# Homo sapiens PPP1R10 – Serine/threonine-protein phosphatase 1 regulatory subunit 10 [Q96QC0] (entries 1 to 208 of 625)

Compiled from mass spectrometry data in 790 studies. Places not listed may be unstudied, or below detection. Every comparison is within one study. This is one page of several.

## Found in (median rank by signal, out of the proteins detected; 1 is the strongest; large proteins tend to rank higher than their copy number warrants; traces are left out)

• CD34+ bone marrow cells  #260 of 4100 (1 study)
• K029A cells  #580 of 6600 (1 study)
• fibroblasts (Homo sapiens with Human betaherpesvirus 5)  #610 of 6900 (1 study)
• HaCaT cells (Homo sapiens with Human alphaherpesvirus 1)  #590 of 5800 (1 study)
• JJN-3 cells  #720 of 8400 (1 study)
• cervical squamous cell carcinoma cells  #740 of 6300 (1 study)
• HFFF2 cells (Homo sapiens with Human betaherpesvirus 5)  #770 of 6800 (1 study)
• SNU-C5 cells (Homo sapiens with Escherichia coli)  #1000 of 9100 (1 study)
• Ishikawa cells  #900 of 6800 (1 study)
• BT-20 cells  #980 of 8100 (1 study)
• LM2 cells  #950 of 7400 (1 study)
• OE19 cells  #650 of 3200 (1 study)
• HLE-B3 cells  #780 of 4600 (1 study)
• midbrain organoids  #580 of 2500 (1 study)
• SNU-C5 cells  #1100 of 8000 (1 study)
• 1BR3-hTERT cells  #1000 of 7400 (1 study)
• iPSC-derived neuronal cells  #1100 of 7600 (1 study)
• GSC456 glioblastoma stem cells  #1000 of 7000 (1 study)
• LNCaP AI cells  #1000 of 6700 (1 study)
• KBM-7 cells  #1100 of 7500 (1 study)
• H1792 cells  #680 of 2900 (1 study)
• MCF7 and T47D cells  #1100 of 7400 (1 study)
• SCC13 cells  #840 of 4400 (1 study)
• NCI-H929 cells  #1200 of 8500 (1 study)
• HFFF-TERT fibroblasts (Homo sapiens with Human betaherpesvirus 5)  #1100 of 7000 (2 studies, 840 to 1300)
• MAST109 cells  #1200 of 8700 (1 study)
• iPSC-derived neural cells  #1200 of 8300 (1 study)
• OCI-Ly1 cells  #1200 of 7900 (1 study)
• Mast97 cells  #1300 of 8700 (1 study)
• SF188 cells  #740 of 2800 (1 study)
• T-ALL cells  #1200 of 7500 (1 study)
• MEL202 R625G-DEG cells  #1300 of 7900 (1 study)
• Huh7 cells (Homo sapiens with MERS coronavirus)  #1200 of 6900 (1 study)
• KCNR cells  #1400 of 8700 (1 study)
• THP-1 macrophages (Homo sapiens with Vaccinia virus)  #1300 of 7200 (1 study)
• 293T cells (Homo sapiens with Severe acute respiratory syndrome coronavirus 2)  #1300 of 7600 (1 study)
• A549 cells (Homo sapiens with Simian adenovirus Y25 with Severe acute respiratory syndrome coronavirus 2)  #1200 of 6400 (1 study)
• Flp-In 293 cells  #1300 of 7700 (1 study)
• KYSE-270 cells  #1400 of 8300 (1 study)
• Huh7 cells (Homo sapiens with SARS coronavirus)  #1200 of 6500 (1 study)
• NALM-6 cells  #1400 of 8100 (1 study)
• hESC-derived organoids  #1300 of 7200 (1 study)
• embryoid bodies  #1300 of 7200 (1 study)
• SU.86.86 cells  #1400 of 7900 (1 study)
• Flp-In T-REx 293 cells  #1500 of 8300 (1 study)
• TIG-3 cells  #1300 of 6700 (1 study)
• NB1 cells  #1500 of 8300 (2 studies, 1200 to 1900)
• renal proximal tubular epithelial cells  #1500 of 7500 (1 study)
• HMy2.C1R cells  #1500 of 7700 (1 study)
• Huh7 cells (Homo sapiens with Severe acute respiratory syndrome coronavirus 2)  #1500 of 7600 (1 study)
• renal proximal tubular epithelial cells (Homo sapiens with BK polyomavirus)  #1500 of 7500 (1 study)
• cancer cell lines  #1400 of 6900 (2 studies, 1000 to 1900)
• TEX cells  #1400 of 6800 (1 study)
• MOLT-4 cells  #1300 of 5600 (2 studies, 1200 to 1400)
• HFFF-TERT fibroblasts  #1500 of 6900 (2 studies, 1300 to 1700)
• osteosarcoma cells  #1500 of 7100 (1 study)
• AML blasts  #1400 of 5800 (2 studies, 1100 to 1600)
• RC-K8 cells  #1600 of 7800 (1 study)
• N/TERT-1 keratinocytes  #1500 of 6900 (1 study)
• D283 Med cells  #1800 of 9600 (1 study)
• SK-N-BE(2) cells (Homo sapiens with Human alphaherpesvirus 3)  #1400 of 5600 (1 study)
• embryonic stem cells  #1600 of 7100 (6 studies, 1100 to 3400)
• HFFF-TERT fibroblasts (Homo sapiens with Vaccinia virus)  #1600 of 6900 (2 studies, 1400 to 1700)
• acute myeloid leukemia cells  #1200 of 4300 (1 study)
• LS180 cells  #2000 of 11000 (1 study)
• SNU-423 cells  #1500 of 6600 (1 study)
• giant cell tumor of bone cells  #1600 of 7000 (1 study)
• pancreas  #1500 of 6200 (1 study)
• HPAC cells  #1500 of 6100 (1 study)
• fibroblasts (Homo sapiens with human cytomegalovirus)  #1600 of 6600 (1 study)
• ARPE-19 cells  #1800 of 8300 (1 study)
• epithelial cells  #1100 of 2900 (1 study)
• HMC3 cells  #1800 of 8100 (2 studies)
• OV231 cells  #1700 of 7200 (1 study)
• urothelial cells  #1700 of 7500 (1 study)
• Merkel cell carcinoma xenograft tumor (Homo sapiens with Mus musculus)  #2100 of 11000 (1 study)
• LS174T cells  #1600 of 6000 (1 study)
• EBC-1 cells  #1700 of 7100 (1 study)
• CD4+ T cells  #1800 of 7700 (3 studies, 1100 to 3500)
• Hep3B2.1-7 cells  #1700 of 6600 (1 study)
• HAP1 cells  #1700 of 7100 (11 studies, middle half 1100 to 2300)
• OVCAR-3 cells  #1900 of 8700 (2 studies, 1700 to 2200)
• bone marrow mesenchymal stem cells  #1800 of 7100 (1 study)
• urothelial cells (Homo sapiens with BK polyomavirus)  #1800 of 7500 (1 study)
• UT-7 cells  #1600 of 5900 (1 study)
• SaOS-2 cells  #1600 of 5400 (2 studies, 1100 to 2100)
• EOL-1 cells  #1700 of 5900 (1 study)
• GP2d cells  #1700 of 6200 (1 study)
• HaCaT cells  #1900 of 7100 (4 studies, 520 to 2800)
• T24 cells  #1700 of 5700 (3 studies, 1600 to 1700)
• 1321N1 cells  #2300 of 11000 (1 study)
• glioma stem cells  #1900 of 7000 (3 studies, 1300 to 2400)
• NCI-H1568 cells  #1900 of 7200 (1 study)
• HFFF2 cells  #1900 of 6700 (1 study)
• neural progenitor cells  #2000 of 7300 (3 studies, 1700 to 2900)
• Panc 10.05 cells  #1700 of 5500 (1 study)
• fibroblasts (Homo sapiens with Murine respirovirus)  #2000 of 7300 (1 study)
• HK-2 cells (Homo sapiens with Severe acute respiratory syndrome coronavirus 2)  #1500 of 4300 (1 study)
• CD34+ hematopoietic stem/progenitor cells  #1900 of 7000 (1 study)
• SKOV3-IP1 cells  #1800 of 6300 (1 study)
• neurons  #1800 of 5800 (1 study)
• diffuse intrinsic pontine glioma cells  #1200 of 2600 (1 study)
• 293T cells  #1700 of 5400 (2 studies, 1300 to 2100)
• MKL-1 cells (Homo sapiens with Merkel cell polyomavirus)  #1500 of 3900 (1 study)
• HEK293 Flp-In cells  #2100 of 8400 (1 study)
• BT-549 cells  #2000 of 7200 (2 studies, 1700 to 2300)
• iPSC-derived endothelial cells  #1900 of 6700 (1 study)
• TT cells  #2100 of 8100 (1 study)
• RS4;11 cells  #1800 of 5800 (1 study)
• CD8+ CAR-T cells  #1900 of 6400 (1 study)
• A549-ACE2 cells (Homo sapiens with Severe acute respiratory syndrome coronavirus 2)  #1800 of 5700 (3 studies, 1400 to 2100)
• A431 cells  #2100 of 8000 (2 studies, 2100 to 2200)
• JeKo-1 cells  #1800 of 5500 (1 study)
• fibroblasts  #2000 of 7300 (3 studies, 2000 to 2700)
• pericytes (Homo sapiens with Severe acute respiratory syndrome coronavirus 2)  #1900 of 6500 (1 study)
• SW620 cells  #2000 of 6800 (3 studies, 1500 to 2500)
• Ewing sarcoma xenograft tumors (Homo sapiens with Mus musculus)  #1800 of 5600 (1 study)
• glioblastoma cells  #2000 of 7200 (3 studies, 2000 to 4600)
• A549-hACE2 cells  #2000 of 6700 (1 study)
• double-positive cells  #1800 of 5800 (1 study)
• cultured cancer cells  #2200 of 8300 (1 study)
• A549-ACE2 cells  #1800 of 5700 (3 studies, 1200 to 1900)
• lymphoma cell lines  #2300 of 9100 (1 study)
• AMO-1 cells  #1500 of 3900 (2 studies, 1100 to 2000)
• mesangial cells  #2000 of 6800 (1 study)
• bone marrow plasma cells  #1900 of 5900 (1 study)
• HT-29 cells  #2200 of 7500 (5 studies, 1400 to 3500)
• HCT116 cells  #1900 of 5800 (27 studies, middle half 1600 to 2300)
• Ewing sarcoma cells  #2100 of 7300 (1 study)
• SK-MEL-28 cells  #2600 of 11000 (1 study)
• mammary xenograft tumor (Homo sapiens with Mus musculus)  #2300 of 8100 (1 study)
• OCI-AML2 cells  #1800 of 5200 (2 studies, 1700 to 1900)
• luminal progenitor cells  #1900 of 5800 (1 study)
• NLF cells  #1500 of 3600 (1 study)
• SK-N-BE(2) cells  #2100 of 6600 (2 studies, 1300 to 2800)
• SW480 and SW620 cells  #1500 of 3700 (1 study)
• A549-hACE2 cells (Homo sapiens with Severe acute respiratory syndrome coronavirus 2)  #2100 of 6700 (1 study)
• Jurkat cells  #2100 of 6500 (14 studies, middle half 1700 to 2800)
• 451Lu cells  #1600 of 4000 (1 study)
• Mono-Mac-6 cells  #2000 of 6000 (1 study)
• ovarian clear cell carcinoma cells  #2000 of 6100 (1 study)
• SK-MEL-147 cells  #2300 of 8000 (1 study)
• pericytes (Homo sapiens with Human immunodeficiency virus 1 with Severe acute respiratory syndrome coronavirus 2)  #2100 of 6500 (1 study)
• cultured breast cell line  #2200 of 6900 (1 study)
• A549 cells (Homo sapiens with Human adenovirus C serotype 5)  #1900 of 5600 (1 study)
• HEK293T cells  #2000 of 5700 (36 studies, middle half 1400 to 2500)
• cardiac organoids  #2100 of 6600 (1 study)
• NCI-H660 cells  #2500 of 9500 (1 study)
• RD cells  #2300 of 7700 (2 studies, 2000 to 2600)
• neuroblastoma cells  #1600 of 3800 (1 study)
• T-REx-293 cells  #2200 of 7100 (2 studies, 1800 to 2600)
• astrocytes (Homo sapiens with Human immunodeficiency virus 1 with Severe acute respiratory syndrome coronavirus 2)  #2000 of 5600 (1 study)
• HSC-6 cells  #1500 of 3200 (1 study)
• SiHa cells (Homo sapiens with Human papillomavirus type 16)  #1700 of 3900 (1 study)
• valve interstitial cells  #2300 of 7600 (1 study)
• BT-474 cells  #2100 of 6100 (3 studies, 1800 to 2600)
• COR-L24 cells  #2400 of 8500 (1 study)
• KG-1 cells  #2100 of 6000 (1 study)
• gastric cancer cell lines  #2300 of 7500 (1 study)
• Ramos cells  #2000 of 5500 (4 studies, 1400 to 4300)
• HEL cells  #2000 of 5500 (1 study)
• ERα-CALUX cells  #1800 of 4700 (1 study)
• LP-1 cells  #2400 of 8100 (1 study)
• U2OS cells  #2200 of 6600 (13 studies, middle half 1900 to 2800)
• HEK293 cells  #2200 of 6800 (37 studies, middle half 1800 to 2500)
• MCF-7 cells  #2200 of 6400 (19 studies, middle half 1700 to 2500)
• foreskin fibroblasts  #2300 of 7200 (1 study)
• HFF-1 cells (Homo sapiens with Human betaherpesvirus 5)  #1900 of 5100 (1 study)
• A549-ACE2 cells (Homo sapiens with Severe acute respiratory syndrome-related coronavirus)  #2000 of 5700 (1 study)
• iPSC-derived retinal pigment epithelium  #2300 of 7600 (1 study)
• MOLM-13 cells  #2100 of 5800 (3 studies, 1900 to 2300)
• THP-1 cells  #2100 of 6000 (11 studies, middle half 1900 to 3000)
• peripheral blood leukemia cells  #2000 of 5600 (3 studies, 1900 to 2200)
• HCCLM3 cells  #2100 of 5800 (1 study)
• osteoblasts  #2300 of 7100 (1 study)
• MM6 cells  #2100 of 5900 (1 study)
• A-498 cells  #2300 of 7400 (1 study)
• SH-SY5Y cells  #2400 of 7500 (12 studies, middle half 2000 to 2900)
• testis  #2100 of 5700 (1 study)
• VCaP cells  #2200 of 6300 (2 studies, 2000 to 2400)
• RKO cells  #2100 of 5900 (7 studies, 1300 to 2700)
• kidney tubular epithelial cells  #2600 of 9200 (1 study)
• OCI-AML5 cells  #2100 of 5900 (1 study)
• colon cancer cells  #2200 of 6100 (1 study)
• SET-2 cells  #2100 of 5900 (1 study)
• NCI-H2030 cells  #2100 of 5600 (2 studies, 1800 to 2400)
• A549 cells (Homo sapiens with Severe acute respiratory syndrome coronavirus 2)  #2200 of 6000 (2 studies, 2000 to 2400)
• neural stem cells  #2600 of 8400 (2 studies, 2400 to 2800)
• H1299 cells  #2200 of 5900 (2 studies, 2000 to 2400)
• WaGa cells (Homo sapiens with Merkel cell polyomavirus)  #1800 of 4200 (1 study)
• LNCaP cells  #2200 of 6000 (7 studies, 650 to 2800)
• AC16 cells (Homo sapiens with Severe acute respiratory syndrome coronavirus 2)  #1900 of 4400 (1 study)
• iPSC-derived neurons  #2300 of 6900 (5 studies, 1700 to 4000)
• U937 cells  #2100 of 5400 (6 studies, 1300 to 2400)
• OV81.2 cells  #2400 of 7200 (1 study)
• HEL92.1.7 cells  #2200 of 5800 (1 study)
• BLM cells  #2500 of 7700 (1 study)
• H441 cells  #2500 of 7600 (3 studies, 2100 to 4400)
• ME-1 cells  #2200 of 5800 (1 study)
• astrocytes (Homo sapiens with Severe acute respiratory syndrome coronavirus 2)  #2100 of 5600 (1 study)
• trophectoderm-like cells  #2700 of 8600 (1 study)
• MV4-11 cells  #2400 of 6700 (5 studies, 2100 to 2700)
• T47D cells  #2100 of 5600 (5 studies, 1600 to 2600)
• OCI-AML3 cells  #1900 of 4300 (3 studies, 1500 to 2800)
• Panc-1 cells  #2300 of 6600 (5 studies, 1700 to 3800)
• SW1990 cells  #2400 of 7000 (1 study)
• mesenchymal stem cells  #2400 of 6900 (2 studies, 1400 to 3300)
• U1 cells (Homo sapiens with Human immunodeficiency virus 1)  #2300 of 6400 (1 study)